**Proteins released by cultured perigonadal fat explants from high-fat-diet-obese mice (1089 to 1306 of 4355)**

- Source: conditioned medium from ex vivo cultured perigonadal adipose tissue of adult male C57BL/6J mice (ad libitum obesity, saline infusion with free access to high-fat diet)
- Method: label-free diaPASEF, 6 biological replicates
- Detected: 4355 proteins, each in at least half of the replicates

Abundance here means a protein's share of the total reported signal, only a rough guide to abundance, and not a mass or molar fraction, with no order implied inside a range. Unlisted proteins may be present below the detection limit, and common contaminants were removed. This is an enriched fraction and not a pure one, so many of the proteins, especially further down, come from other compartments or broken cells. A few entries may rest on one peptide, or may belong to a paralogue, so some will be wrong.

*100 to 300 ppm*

| gene | protein id | protein |
| --- | --- | --- |
| Abi1 | Q8CBW3 | Abl interactor 1 |
| Ablim1 | Q8K4G5 | Actin-binding LIM protein 1 |
| Acaa1b | Q8VCH0 | 3-ketoacyl-CoA thiolase B, peroxisomal |
| Acadm | P45952 | Medium-chain specific acyl-CoA dehydrogenase, mitochondrial |
| Acsl1 | P41216 | Long-chain-fatty-acid--CoA ligase 1 |
| Acy3 | Q91XE4 | N-acyl-aromatic-L-amino acid amidohydrolase (carboxylate-forming) |
| Adamts1 | P97857 | A disintegrin and metalloproteinase with thrombospondin motifs 1 |
| Adsl | P54822 | Adenylosuccinate lyase |
| Akr7a2 | Q8CG76 | Aflatoxin B1 aldehyde reductase member 2 |
| Akt2 | Q60823 | RAC-beta serine/threonine-protein kinase |
| Anxa6 | P14824 | Annexin A6 |
| Ap1g1 | P22892 | AP-1 complex subunit gamma-1 |
| Arrb1 | Q8BWG8 | Beta-arrestin-1 |
| Asah1 | Q9WV54 | Acid ceramidase |
| Auh | Q9JLZ3 | Methylglutaconyl-CoA hydratase, mitochondrial |
| Bicd2 | Q921C5 | Protein bicaudal D homolog 2 |
| Bles03 | Q8VD62 | UPF0696 protein C11orf68 homolog |
| Bola2 | Q8BGS2 | BolA-like protein 2 |
| Bpgm | P15327 | Bisphosphoglycerate mutase |
| C1qb | P14106 | Complement C1q subcomponent subunit B |
| Capn1 | O35350 | Calpain-1 catalytic subunit |
| Ccl2 | P10148 | C-C motif chemokine 2 |
| Cct2 | P80314 | T-complex protein 1 subunit beta |
| Cct5 | P80316 | T-complex protein 1 subunit epsilon |
| Cd248 | Q91V98 | Endosialin |
| Cd44 | P15379 | CD44 antigen |
| Cdkn2c | Q60772 | Cyclin-dependent kinase 4 inhibitor C |
| Ces1f | Q91WU0 | Carboxylesterase 1F |
| Cnbp | P53996 | CCHC-type zinc finger nucleic acid binding protein |
| Cobll1 | Q3UMF0 | Cordon-bleu protein-like 1 |
| Col6a5 | A6H584 | Collagen alpha-5(VI) chain |
| Copg1 | Q9QZE5 | Coatomer subunit gamma-1 |
| Cops2 | P61202 | COP9 signalosome complex subunit 2 |
| Cops8 | Q8VBV7 | COP9 signalosome complex subunit 8 |
| Crat | P47934 | Carnitine O-acetyltransferase |
| Crkl | P47941 | Crk-like protein |
| Cse1l | Q9ERK4 | Exportin-2 |
| Csf1 | P07141 | Macrophage colony-stimulating factor 1 |
| Ctnna1 | P26231 | Catenin alpha-1 |
| Ctsz | Q9WUU7 | Cathepsin Z |
| Cyb5b | Q9CQX2 | Cytochrome b5 type B |
| Cyp2e1 | Q05421 | Cytochrome P450 2E1 |
| Dab2 | P98078 | Disabled homolog 2 |
| Ddah2 | Q99LD8 | Putative hydrolase DDAH2 |
| Ddx19a | Q61655 | ATP-dependent RNA helicase DDX19A |
| Dnm1l | Q8K1M6 | Dynamin-1-like protein |
| Dync1i2 | O88487 | Cytoplasmic dynein 1 intermediate chain 2 |
| Ear2 | P97425 | Eosinophil cationic protein 2 |
| Eif3h | Q91WK2 | Eukaryotic translation initiation factor 3 subunit H |
| Eif3k | Q9DBZ5 | Eukaryotic translation initiation factor 3 subunit K |
| Eif4a1 | P60843 | Eukaryotic initiation factor 4A-I |
| Eif4e | P63073 | Eukaryotic translation initiation factor 4E |
| Eif5 | P59325 | Eukaryotic translation initiation factor 5 |
| F12 | Q80YC5 | Coagulation factor XII |
| Faf1 | P54731 | FAS-associated factor 1 |
| Fbln5 | Q9WVH9 | Fibulin-5 |
| Fcn1 | O70165 | Ficolin-1 |
| Flnc | Q8VHX6 | Filamin-C |
| Fscn1 | Q61553 | Fascin |
| Fzd4 | Q61088 | Frizzled-4 |
| G3bp1 | P97855 | Ras GTPase-activating protein-binding protein 1 |
| Ganab | Q8BHN3 | Neutral alpha-glucosidase AB |
| Gars1 | Q9CZD3 | Glycine--tRNA ligase |
| Gatd1 | Q8BFQ8 | Glutamine amidotransferase-like class 1 domain-containing protein 1 |
| Gbp2 | Q9Z0E6 | Guanylate-binding protein 2 |
| Gclm | O09172 | Glutamate--cysteine ligase regulatory subunit |
| Get3 | O54984 | ATPase GET3 |
| Got1 | P05201 | Aspartate aminotransferase, cytoplasmic |
| Gp1ba | O35930 | Platelet glycoprotein Ib alpha chain |
| Gpc4 | P51655 | Glypican-4 |
| Gstt3 | Q99L20 | Glutathione S-transferase theta-3 |
| Hagh | Q99KB8 | Hydroxyacylglutathione hydrolase, mitochondrial |
| Hcls1 | P49710 | Hematopoietic lineage cell-specific protein |
| Heph | Q9Z0Z4 | Hephaestin |
| Hk1 | P17710 | Hexokinase-1 |
| Hnrnpl | Q8R081 | Heterogeneous nuclear ribonucleoprotein L |
| Hnrnpu | Q8VEK3 | Heterogeneous nuclear ribonucleoprotein U |
| Hs1bp3 | Q3TC93 | HCLS1-binding protein 3 |
| Hsd17b10 | O08756 | 3-hydroxyacyl-CoA dehydrogenase type-2 |
| Ifi35 | Q9D8C4 | Interferon-induced 35 kDa protein homolog |
| Insr | P15208 | Insulin receptor |
| Ipo7 | Q9EPL8 | Importin-7 |
| Itsn1 | Q9Z0R4 | Intersectin-1 |
| Klhl10 | Q9D5V2 | Kelch-like protein 10 |
| Kpna3 | O35344 | Importin subunit alpha-4 |
| Kyat3 | Q71RI9 | Kynurenine--oxoglutarate transaminase 3 |
| Lamp2 | P17047 | Lysosome-associated membrane glycoprotein 2 |
| Lamtor3 | O88653 | Ragulator complex protein LAMTOR3 |
| Lgals7 | O54974 | Galectin-7 |
| Lin7c | O88952 | Protein lin-7 homolog C |
| Lnpep | Q8C129 | Leucyl-cystinyl aminopeptidase |
| Lrpprc | Q6PB66 | Leucine-rich PPR motif-containing protein, mitochondrial |
| Lrrc47 | Q505F5 | Leucine-rich repeat-containing protein 47 |
| Lsm2 | O35900 | U6 snRNA-associated Sm-like protein LSm2 |
| Lsm7 | Q9CQQ8 | U6 snRNA-associated Sm-like protein LSm7 |
| Lypla2 | Q9WTL7 | Acyl-protein thioesterase 2 |
| Magoh | P61327 | Protein mago nashi homolog |
| Manf | Q9CXI5 | Mesencephalic astrocyte-derived neurotrophic factor |
| Map7d1 | A2AJI0 | MAP7 domain-containing protein 1 |
| Masp2 | Q91WP0 | Mannan-binding lectin serine protease 2 |
| Mat2b | Q99LB6 | Methionine adenosyltransferase 2 subunit beta |
| Mecr | Q9DCS3 | Enoyl-[acyl-carrier-protein] reductase, mitochondrial |
| Mri1 | Q9CQT1 | Methylthioribose-1-phosphate isomerase |
| Mycbp | Q9EQS3 | c-Myc-binding protein |
| Myh9 | Q8VDD5 | Myosin-9 |
| Myl12b | Q3THE2 | Myosin regulatory light chain 12B |
| Myo5b | P21271 | Unconventional myosin-Vb |
| Nagk | Q9QZ08 | N-acetyl-D-glucosamine kinase |
| Nars1 | Q8BP47 | Asparagine--tRNA ligase, cytoplasmic |
| Nedd4l | Q8CFI0 | E3 ubiquitin-protein ligase NEDD4-like |
| Nfu1 | Q9QZ23 | NFU1 iron-sulfur cluster scaffold homolog, mitochondrial |
| Ngp | O08692 | Neutrophilic granule protein |
| Niban2 | Q8R1F1 | Protein Niban 2 |
| Npl | Q9DCJ9 | N-acetylneuraminate lyase |
| Nrdc | Q8BHG1 | Nardilysin |
| Nsf | P46460 | Vesicle-fusing ATPase |
| Nudt16 | Q6P3D0 | U8 snoRNA-decapping enzyme |
| Nudt7 | Q99P30 | Peroxisomal coenzyme A diphosphatase NUDT7 |
| Nup210l | Q9D2F7 | Nuclear pore membrane glycoprotein 210-like |
| Ogfr | Q99PG2 | Opioid growth factor receptor |
| Oplah | Q8K010 | 5-oxoprolinase |
| Ostf1 | Q62422 | Osteoclast-stimulating factor 1 |
| P01638 | P01638 | Ig kappa chain V-V region L6 |
| P01643 | P01643 | Ig kappa chain V-V region MOPC 173 |
| P01724 | P01724 | Ig lambda-1 chain V regions MOPC 104E/RPC20/J558/S104 |
| P01804 | P01804 | Ig heavy chain V-III region HPC76 |
| P18525 | P18525 | Ig heavy chain V region 5-84 |
| Papln | Q9EPX2 | Papilin |
| Pcca | Q91ZA3 | Propionyl-CoA carboxylase alpha chain, mitochondrial |
| Pdcd10 | Q8VE70 | Programmed cell death protein 10 |
| Pdcd6ip | Q9WU78 | Programmed cell death 6-interacting protein |
| Pfdn6 | Q03958 | Prefoldin subunit 6 |
| Pgm2 | Q7TSV4 | Phosphopentomutase |
| Phpt1 | Q9DAK9 | 14 kDa phosphohistidine phosphatase |
| Pi16 | Q9ET66 | Peptidase inhibitor 16 |
| Pls1 | Q3V0K9 | Plastin-1 |
| Ppcs | Q8VDG5 | Phosphopantothenate--cysteine ligase |
| Ppic | P30412 | Peptidyl-prolyl cis-trans isomerase C |
| Ppm1b | P36993 | Protein phosphatase 1B |
| Ppp1r2 | Q9DCL8 | Protein phosphatase inhibitor 2 |
| Ppp2r2a | Q6P1F6 | Serine/threonine-protein phosphatase 2A 55 kDa regulatory subunit B alpha isoform |
| Prkcsh | O08795 | Glucosidase 2 subunit beta |
| Psmb10 | O35955 | Proteasome subunit beta type-10 |
| Psmc1 | P62192 | 26S proteasome regulatory subunit 4 |
| Psmd1 | Q3TXS7 | 26S proteasome non-ATPase regulatory subunit 1 |
| Psmd12 | Q9D8W5 | 26S proteasome non-ATPase regulatory subunit 12 |
| Psph | Q99LS3 | Phosphoserine phosphatase |
| Ptbp3 | Q8BHD7 | Polypyrimidine tract-binding protein 3 |
| Puf60 | Q3UEB3 | Poly(U)-binding-splicing factor PUF60 |
| Qrsl1 | Q9CZN8 | Glutamyl-tRNA(Gln) amidotransferase subunit A, mitochondrial |
| Rab14 | Q91V41 | Ras-related protein Rab-14 |
| Rab5b | P61021 | Ras-related protein Rab-5B |
| Rad50 | P70388 | DNA repair protein RAD50 |
| Rbbp9 | O88851 | Serine hydrolase RBBP9 |
| Rpl11 | Q9CXW4 | Large ribosomal subunit protein uL5 |
| Rpl13 | P47963 | Large ribosomal subunit protein eL13 |
| Rpl14 | Q9CR57 | Large ribosomal subunit protein eL14 |
| Rpl30 | P62889 | Large ribosomal subunit protein eL30 |
| Rpl36a | P83882 | Large ribosomal subunit protein eL42 |
| Rpl7 | P14148 | Large ribosomal subunit protein uL30 |
| Rpl7a | P12970 | Large ribosomal subunit protein eL8 |
| Rps13 | P62301 | Small ribosomal subunit protein uS15 |
| Rps16 | P14131 | Small ribosomal subunit protein uS9 |
| Rps2 | P25444 | Small ribosomal subunit protein uS5 |
| Rps25 | P62852 | Small ribosomal subunit protein eS25 |
| Rps27l | Q6ZWY3 | Small ribosomal subunit protein eS27-like |
| Rps3a | P97351 | Small ribosomal subunit protein eS1 |
| S100a11 | P50543 | Protein S100-A11 |
| Sars1 | P26638 | Serine--tRNA ligase, cytoplasmic |
| Sbds | P70122 | Ribosome maturation protein SBDS |
| Scrn3 | Q3TMH2 | Secernin-3 |
| Scyl1 | Q9EQC5 | N-terminal kinase-like protein |
| Sec31a | Q3UPL0 | Protein transport protein Sec31A |
| Sephs1 | Q8BH69 | Selenide, water dikinase 1 |
| Septin11 | Q8C1B7 | Septin-11 |
| Septin7 | O55131 | Septin-7 |
| Serpinb1a | Q9D154 | Leukocyte elastase inhibitor A |
| Serpine1 | P22777 | Plasminogen activator inhibitor 1 |
| Serpinh1 | P19324 | Serpin H1 |
| Set | Q9EQU5 | Protein SET |
| Shpk | Q9D5J6 | Sedoheptulokinase |
| Snrpe | P62305 | Small nuclear ribonucleoprotein E |
| Snx27 | Q3UHD6 | Sorting nexin-27 |
| Specc1l | Q2KN98 | Cytospin-A |
| Sri | Q6P069 | Sorcin |
| Srsf4 | Q8VE97 | Serine/arginine-rich splicing factor 4 |
| Strap | Q9Z1Z2 | Serine-threonine kinase receptor-associated protein |
| Stx7 | O70439 | Syntaxin-7 |
| Suclg2 | Q9Z2I8 | Succinate--CoA ligase [GDP-forming] subunit beta, mitochondrial |
| Tars1 | Q9D0R2 | Threonine--tRNA ligase 1, cytoplasmic |
| Thnsl2 | Q80W22 | Threonine synthase-like 2 |
| Timm10 | P62073 | Mitochondrial import inner membrane translocase subunit Tim10 |
| Timm8a1 | Q9WVA2 | Mitochondrial import inner membrane translocase subunit Tim8 A |
| Tom1 | O88746 | Target of Myb1 membrane trafficking protein |
| Trim28 | Q62318 | Transcription intermediary factor 1-beta |
| Tubb6 | Q922F4 | Tubulin beta-6 chain |
| Txn2 | P97493 | Thioredoxin, mitochondrial |
| Txndc12 | Q9CQU0 | Thioredoxin domain-containing protein 12 |
| Uba2 | Q9Z1F9 | SUMO-activating enzyme subunit 2 |
| Ube2h | P62257 | Ubiquitin-conjugating enzyme E2 H |
| Ube2m | P61082 | NEDD8-conjugating enzyme Ubc12 |
| Uck1 | P52623 | Uridine-cytidine kinase 1 |
| Ufd1 | P70362 | Ubiquitin recognition factor in ER-associated degradation protein 1 |
| Vapb | Q9QY76 | Vesicle-associated membrane protein-associated protein B |
| Vasn | Q9CZT5 | Vasorin |
| Vps25 | Q9CQ80 | Vacuolar protein-sorting-associated protein 25 |
| Vps45 | P97390 | Vacuolar protein sorting-associated protein 45 |
| Vta1 | Q9CR26 | Vacuolar protein sorting-associated protein VTA1 homolog |
| Vtn | P29788 | Vitronectin |
| Wars1 | P32921 | Tryptophan--tRNA ligase, cytoplasmic |
| Wasf2 | Q8BH43 | Actin-binding protein WASF2 |
| Xpnpep1 | Q6P1B1 | Xaa-Pro aminopeptidase 1 |
| Ybx3 | Q9JKB3 | Y-box-binding protein 3 |
| Ykt6 | Q9CQW1 | Synaptobrevin homolog YKT6 |

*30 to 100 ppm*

| gene | accession | protein |
| --- | --- | --- |
| Cul1 | Q9WTX6 | Cullin-1 |
| Nif3l1 | Q9EQ80 | NIF3-like protein 1 |
| Suclg1 | Q9WUM5 | Succinate--CoA ligase [ADP/GDP-forming] subunit alpha, mitochondrial |
| Uchl3 | Q9JKB1 | Ubiquitin carboxyl-terminal hydrolase isozyme L3 |